Compounds identified in raw grape tomato (Solanum lycopersicum) fruit

Whole raw grape tomatoes were extracted with ethanol and analysed by reversed-phase liquid chromatography with tandem mass spectrometry in positive ion mode, as part of a broad food survey. Compounds were named by matching fragmentation spectra to reference libraries, so most of the fruit's metabolites are not represented.

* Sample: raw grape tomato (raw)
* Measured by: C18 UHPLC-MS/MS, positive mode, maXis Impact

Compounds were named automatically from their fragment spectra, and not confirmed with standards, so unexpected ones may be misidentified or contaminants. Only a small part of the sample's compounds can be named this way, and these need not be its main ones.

* 1-beta-D-Glucopyranosyl-tryptophan
* 12-Hydroxyjasmonic acid
* Asp-Phe
* Citric acid
* Feruloyltyramine
* N6-Threonylcarbamoyladenosine
* Tetrahydroharman-3-carboxylic acid
* Tryptophan
* Tyrosine

Feruloyltyramine is a hydroxycinnamic acid amide known from tomato, and 12-hydroxyjasmonic acid is a hydroxylated product of the jasmonate defence hormone. Most other identifications are amino acids, a dipeptide and a tryptophan glucoside, with citric acid as the fruit's organic acid.